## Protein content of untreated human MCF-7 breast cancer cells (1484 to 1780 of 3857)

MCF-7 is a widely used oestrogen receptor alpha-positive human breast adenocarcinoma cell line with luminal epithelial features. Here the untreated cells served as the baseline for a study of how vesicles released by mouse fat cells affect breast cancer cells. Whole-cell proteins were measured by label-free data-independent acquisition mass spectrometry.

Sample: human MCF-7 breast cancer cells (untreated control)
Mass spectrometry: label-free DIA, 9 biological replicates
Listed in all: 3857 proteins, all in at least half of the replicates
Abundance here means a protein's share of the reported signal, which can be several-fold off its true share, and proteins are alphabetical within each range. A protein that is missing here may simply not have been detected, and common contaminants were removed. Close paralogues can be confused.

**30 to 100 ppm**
Gene	Protein name
AACS	Acetoacetyl-CoA synthetase
ABCF2	ATP-binding cassette sub-family F member 2
ABI1	Abl interactor 1
ACAD9	Complex I assembly factor ACAD9, mitochondrial
ACADVL	Very long-chain specific acyl-CoA dehydrogenase, mitochondrial
ACTL6A	Actin-like protein 6A
ADISSP	Adipose-secreted signaling protein
ADPRS	ADP-ribosylhydrolase ARH3
AFG3L2	Mitochondrial inner membrane m-AAA protease component AFG3L2
AIF1L	Allograft inflammatory factor 1-like
AKR1A1	Aldo-keto reductase family 1 member A1
AKT1	RAC-alpha serine/threonine-protein kinase
ALDH3A2	Aldehyde dehydrogenase family 3 member A2
AP1S2	AP-1 complex subunit sigma-2
AP3B1	AP-3 complex subunit beta-1
AP3D1	AP-3 complex subunit delta-1
ARL2	ADP-ribosylation factor-like protein 2
ARPC1A	Actin-related protein 2/3 complex subunit 1A
ASNS	Asparagine synthetase [glutamine-hydrolyzing]
ATG3	Ubiquitin-like-conjugating enzyme ATG3
ATL3	Atlastin-3
ATP2B1	Plasma membrane calcium-transporting ATPase 1
ATP6AP1	V-type proton ATPase subunit S1
ATP6V1C1	V-type proton ATPase subunit C 1
BAG5	BAG family molecular chaperone regulator 5
BCAM	Basal cell adhesion molecule
BPNT1	3'(2'),5'-bisphosphate nucleotidase 1
C12orf57	Protein C10
CARM1	Histone-arginine methyltransferase CARM1
CAT	Catalase
CC2D1B	Coiled-coil and C2 domain-containing protein 1B
CD276	CD276 antigen
CD2BP2	CD2 antigen cytoplasmic tail-binding protein 2
CELF1	CUGBP Elav-like family member 1
CFDP1	Craniofacial development protein 1
CHCHD2	Coiled-coil-helix-coiled-coil-helix domain-containing protein 2
CHORDC1	Cysteine and histidine-rich domain-containing protein 1
CHP1	Calcineurin B homologous protein 1
CIAO2B	Cytosolic iron-sulfur assembly component 2B
CIAPIN1	Anamorsin
CKAP5	Cytoskeleton-associated protein 5
CKS1B	Cyclin-dependent kinases regulatory subunit 1
CLIC4	Chloride intracellular channel protein 4
CMPK1	UMP-CMP kinase
CNN2	Calponin-2
COPS2	COP9 signalosome complex subunit 2
COPS6	COP9 signalosome complex subunit 6
CORO1C	Coronin-1C
CPNE1	Copine-1
CPSF7	Cleavage and polyadenylation specificity factor subunit 7
CSNK2A1	Casein kinase II subunit alpha
CSTF2	Cleavage stimulation factor subunit 2
CTBP2	C-terminal-binding protein 2
CTSA	Lysosomal protective protein
CYB561	Transmembrane ascorbate-dependent reductase CYB561
DAG1	Dystroglycan 1
DARS2	Aspartate--tRNA ligase, mitochondrial
DDRGK1	DDRGK domain-containing protein 1
DIABLO	Diablo IAP-binding mitochondrial protein
DKC1	H/ACA ribonucleoprotein complex subunit DKC1
DNAJA3	DnaJ homolog subfamily A member 3, mitochondrial
DNAJC2	DnaJ homolog subfamily C member 2
DNAJC5	DnaJ homolog subfamily C member 5
DNMT1	DNA (cytosine-5)-methyltransferase 1
DTD1	D-aminoacyl-tRNA deacylase 1
DYNC1LI2	Cytoplasmic dynein 1 light intermediate chain 2
EBNA1BP2	Probable rRNA-processing protein EBP2
EHD4	EH domain-containing protein 4
EIF2B1	Translation initiation factor eIF2B subunit alpha
ELAPOR1	Endosome/lysosome-associated apoptosis and autophagy regulator 1
ELOVL1	Very long chain fatty acid elongase 1
EMC3	ER membrane protein complex subunit 3
EMC4	ER membrane protein complex subunit 4
EMC8	ER membrane protein complex subunit 8
EML4	Echinoderm microtubule-associated protein-like 4
ESRP1	Epithelial splicing regulatory protein 1
ESRP2	Epithelial splicing regulatory protein 2
ESYT2	Extended synaptotagmin-2
EVPL	Envoplakin
EXOSC4	Exosome complex component RRP41
FAM136A	Protein FAM136A
FAM162A	Protein FAM162A
FBL	rRNA 2'-O-methyltransferase fibrillarin
FBXO22	F-box only protein 22
FKBP1A	Peptidyl-prolyl cis-trans isomerase FKBP1A
FUBP3	Far upstream element-binding protein 3
FUNDC2	FUN14 domain-containing protein 2
FUT8	Alpha-(1,6)-fucosyltransferase
FYCO1	FYVE and coiled-coil domain-containing protein 1
GALNT3	Polypeptide N-acetylgalactosaminyltransferase 3
GBA1	Lysosomal acid glucosylceramidase
GCA	Grancalcin
GEMIN5	Gem-associated protein 5
GMPPB	Mannose-1-phosphate guanylyltransferase catalytic subunit beta
GNS	N-acetylglucosamine-6-sulfatase
GOLPH3	Golgi phosphoprotein 3
GPR89A/GPR89B	Golgi pH regulator A
GPS1	COP9 signalosome complex subunit 1
GRHPR	Glyoxylate reductase/hydroxypyruvate reductase
GTPBP4	GTP-binding protein 4
HACD2	Very-long-chain (3R)-3-hydroxyacyl-CoA dehydratase 2
HEATR6	HEAT repeat-containing protein 6
HGH1	Protein HGH1 homolog
HGS	Hepatocyte growth factor-regulated tyrosine kinase substrate
HIBADH	3-hydroxyisobutyrate dehydrogenase, mitochondrial
HINT2	Adenosine 5'-monophosphoramidase HINT2
HLA-A	HLA class I histocompatibility antigen, A alpha chain
HMBS	Porphobilinogen deaminase
HSPBP1	Hsp70-binding protein 1
HYPK	Huntingtin-interacting protein K
IAH1	Isoamyl acetate-hydrolyzing esterase 1 homolog
IDH3B	Isocitrate dehydrogenase [NAD] subunit beta, mitochondrial
IFIT1	Antiviral innate immune response effector IFIT1
IGSF3	Immunoglobulin superfamily member 3
ILVBL	2-hydroxyacyl-CoA lyase 2
ITPK1	Inositol-tetrakisphosphate 1-kinase
JTB	Protein JTB
LAMTOR2	Ragulator complex protein LAMTOR2
LAMTOR5	Ragulator complex protein LAMTOR5
LIMCH1	LIM and calponin homology domains-containing protein 1
LIN7C	Protein lin-7 homolog C
LMO7	LIM domain only protein 7
LONP1	Lon protease homolog, mitochondrial
LPP	Lipoma-preferred partner
LRBA	Lipopolysaccharide-responsive and beige-like anchor protein
LSM6	U6 snRNA-associated Sm-like protein LSm6
LUC7L	Putative RNA-binding protein Luc7-like 1
LYPLA2	Acyl-protein thioesterase 2
MAD2L1	Mitotic spindle assembly checkpoint protein MAD2A
MANF	Mesencephalic astrocyte-derived neurotrophic factor
MBNL1	Muscleblind-like protein 1
MGMT	Methylated-DNA--protein-cysteine methyltransferase
MICAL2	[F-actin]-monooxygenase MICAL2
MIX23	Protein MIX23
MMAB	Corrinoid adenosyltransferase MMAB
MOGS	Mannosyl-oligosaccharide glucosidase
MRFAP1	MORF4 family-associated protein 1
MRPL21	Large ribosomal subunit protein bL21m
MRPL53	Large ribosomal subunit protein mL53
MRPS16	Small ribosomal subunit protein bS16m
MRPS23	Small ribosomal subunit protein mS23
MSI2	RNA-binding protein Musashi homolog 2
MTCH2	Mitochondrial carrier homolog 2
MTX1	Metaxin-1
MVP	Major vault protein
MYCBP	c-Myc-binding protein
MYH10	Myosin-10
NAT10	RNA cytidine acetyltransferase
NCBP2	Nuclear cap-binding protein subunit 2
NDUFA10	NADH dehydrogenase [ubiquinone] 1 alpha subcomplex subunit 10, mitochondrial
NDUFA13	NADH dehydrogenase [ubiquinone] 1 alpha subcomplex subunit 13
NDUFB5	NADH dehydrogenase [ubiquinone] 1 beta subcomplex subunit 5, mitochondrial
NDUFB6	NADH dehydrogenase [ubiquinone] 1 beta subcomplex subunit 6
NDUFC2	NADH dehydrogenase [ubiquinone] 1 subunit C2
NDUFS2	NADH dehydrogenase [ubiquinone] iron-sulfur protein 2, mitochondrial
NDUFS3	NADH dehydrogenase [ubiquinone] iron-sulfur protein 3, mitochondrial
NDUFV1	NADH dehydrogenase [ubiquinone] flavoprotein 1, mitochondrial
NFKB2	Nuclear factor NF-kappa-B p100 subunit
NHP2	H/ACA ribonucleoprotein complex subunit 2
NIBAN2	Protein Niban 2
NME3	Nucleoside diphosphate kinase 3
NNT	NAD(P) transhydrogenase, mitochondrial
NOP2	28S rRNA (cytosine(4447)-C(5))-methyltransferase
NOP56	Nucleolar protein 56
NPNT	Nephronectin
NUP37	Nucleoporin Nup37
OPA1	Dynamin-like GTPase OPA1, mitochondrial
OSTF1	Osteoclast-stimulating factor 1
PAIP2	Polyadenylate-binding protein-interacting protein 2
PARD6B	Partitioning defective 6 homolog beta
PDCD6	Programmed cell death protein 6
PDCL3	Phosducin-like protein 3
PEA15	Astrocytic phosphoprotein PEA-15
PGM1	Phosphoglucomutase-1
PGRMC2	Membrane-associated progesterone receptor component 2
PKP3	Plakophilin-3
PLD3	5'-3' exonuclease PLD3
PLEKHA6	Pleckstrin homology domain-containing family A member 6
PLS1	Plastin-1
PMPCB	Mitochondrial-processing peptidase subunit beta
PNN	Pinin
PODXL	Podocalyxin
POLE4	DNA polymerase epsilon subunit 4
PPIL1	Peptidyl-prolyl cis-trans isomerase-like 1
PPM1A	Protein phosphatase 1A
PPP1R14B	Protein phosphatase 1 regulatory subunit 14B
PPP1R7	Protein phosphatase 1 regulatory subunit 7
PPP4R3A	Serine/threonine-protein phosphatase 4 regulatory subunit 3A
PPP5C	Serine/threonine-protein phosphatase 5
PREB	Guanine nucleotide-exchange factor SEC12
PREP	Prolyl endopeptidase
PRKACA	cAMP-dependent protein kinase catalytic subunit alpha
PRKAR1A	cAMP-dependent protein kinase type I-alpha regulatory subunit
PRKAR2A	cAMP-dependent protein kinase type II-alpha regulatory subunit
PRKRA	Interferon-inducible double-stranded RNA-dependent protein kinase activator A
PRPF3	U4/U6 small nuclear ribonucleoprotein Prp3
PRPF4	U4/U6 small nuclear ribonucleoprotein Prp4
PRXL2A	Peroxiredoxin-like 2A
PSMD5	26S proteasome non-ATPase regulatory subunit 5
PSME3	Proteasome activator complex subunit 3
PSPC1	Paraspeckle component 1
PTGR2	Prostaglandin reductase 2
PTK2	Focal adhesion kinase 1
PTP4A2/PTP4A1	Protein tyrosine phosphatase type IVA 2
PTPN11	Tyrosine-protein phosphatase non-receptor type 11
PTRHD1	Putative peptidyl-tRNA hydrolase PTRHD1
PURA	Transcriptional activator protein Pur-alpha
PURB	Transcriptional regulator protein Pur-beta
PYGL	Glycogen phosphorylase, liver form
QPRT	Nicotinate-nucleotide pyrophosphorylase [carboxylating]
RAB22A	Ras-related protein Rab-22A
RAB27B	Ras-related protein Rab-27B
RABAC1	Prenylated Rab acceptor protein 1
RAE1	mRNA export factor RAE1
RALA	Ras-related protein Ral-A
RALB	Ras-related protein Ral-B
RALY	RNA-binding protein Raly
RANBP2	E3 SUMO-protein ligase RanBP2
RAP2B	Ras-related protein Rap-2b
RBM12	RNA-binding protein 12
RECQL	ATP-dependent DNA helicase Q1
REEP6	Receptor expression-enhancing protein 6
RHEB	GTP-binding protein Rheb
RHOT2	Mitochondrial Rho GTPase 2
RMND1	Required for meiotic nuclear division protein 1 homolog
RPP30	Ribonuclease P protein subunit p30
RPRD1B	Regulation of nuclear pre-mRNA domain-containing protein 1B
RPS6KB1	Ribosomal protein S6 kinase beta-1
SAP18	Histone deacetylase complex subunit SAP18
SCAMP3	Secretory carrier-associated membrane protein 3
SCAMP4	Secretory carrier-associated membrane protein 4
SCARB2	Lysosome membrane protein 2
SCRIB	Protein scribble homolog
SEC23IP	SEC23-interacting protein
SEC62	Translocation protein SEC62
SEMA3C	Semaphorin-3C
SEPTIN8	Septin-8
SERPINB1	Leukocyte elastase inhibitor
SF1	Splicing factor 1
SF3A3	Splicing factor 3A subunit 3
SLC27A4	Long-chain fatty acid transport protein 4
SLC5A6	Sodium-dependent multivitamin transporter
SMARCA5	SWI/SNF-related matrix-associated actin-dependent regulator of chromatin subfamily A member 5
SMC3	Structural maintenance of chromosomes protein 3
SMC4	Structural maintenance of chromosomes protein 4
SNAP29	Synaptosomal-associated protein 29
SOD2	Superoxide dismutase [Mn], mitochondrial
SPCS1	Signal peptidase complex subunit 1
SPINT2	Kunitz-type protease inhibitor 2
SPRYD4	SPRY domain-containing protein 4
SPTLC1	Serine palmitoyltransferase 1
SPTLC2	Serine palmitoyltransferase 2
SQOR	Sulfide:quinone oxidoreductase, mitochondrial
SRSF11	Serine/arginine-rich splicing factor 11
SRSF9	Serine/arginine-rich splicing factor 9
STT3B	Dolichyl-diphosphooligosaccharide--protein glycosyltransferase subunit STT3B
STX7	Syntaxin-7
SYNJ2BP	Synaptojanin-2-binding protein
SYTL2	Synaptotagmin-like protein 2
TACO1	Translational activator of cytochrome c oxidase 1
TBCD	Tubulin-specific chaperone D
TCEAL4	Transcription elongation factor A protein-like 4
TCERG1	Transcription elongation regulator 1
THUMPD1	THUMP domain-containing protein 1
TICAM2/TMED7	TIR domain-containing adapter molecule 2
TIMM13	Mitochondrial import inner membrane translocase subunit Tim13
TIMM17B	Mitochondrial import inner membrane translocase subunit Tim17-B
TIMM8A	Mitochondrial import inner membrane translocase subunit Tim8 A
TM9SF4	Transmembrane 9 superfamily member 4
TMED3	Transmembrane emp24 domain-containing protein 3
TMEM33	Transmembrane protein 33
TNPO2	Transportin-2
TOR1AIP1	Torsin-1A-interacting protein 1
TRA2A	Transformer-2 protein homolog alpha
TSC22D1	TSC22 domain family protein 1
TSNAX	Translin-associated protein X
TTC1	Tetratricopeptide repeat protein 1
TTLL12	Tubulin--tyrosine ligase-like protein 12
UBA6	Ubiquitin-like modifier-activating enzyme 6
UBE2T	Ubiquitin-conjugating enzyme E2 T
UBL4A	Ubiquitin-like protein 4A
UBQLN2	Ubiquilin-2
UBXN1	UBX domain-containing protein 1
UCHL3	Ubiquitin carboxyl-terminal hydrolase isozyme L3
UGT1A6	UDP-glucuronosyltransferase 1A6
USO1	General vesicular transport factor p115
USP10	Ubiquitin carboxyl-terminal hydrolase 10
USP39	Ubiquitin carboxyl-terminal hydrolase 39
VPS4A	Vacuolar protein sorting-associated protein 4A
VTI1B	Vesicle transport through interaction with t-SNAREs homolog 1B
WASF2	Actin-binding protein WASF2
WDR5	WD repeat-containing protein 5
YIF1A	Protein YIF1A
YRDC	Threonylcarbamoyl-AMP synthase
YTHDF1	YTH domain-containing family protein 1
YTHDF2	YTH domain-containing family protein 2
YY1	Transcriptional repressor protein YY1